BCAP31 B cell receptor associated protein 31, Felis catus

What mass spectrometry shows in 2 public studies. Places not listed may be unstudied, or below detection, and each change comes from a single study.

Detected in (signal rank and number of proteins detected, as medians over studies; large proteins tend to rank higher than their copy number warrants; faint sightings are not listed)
• renal cortex | #430 of 2600 (1 study)
• adipose tissue | #240 of 350 (1 study)
• renal medulla | #800 of 2400 (1 study)
• skeletal muscle | #1100 of 2100 (1 study)
• connective tissue | #1100 of 1800 (1 study)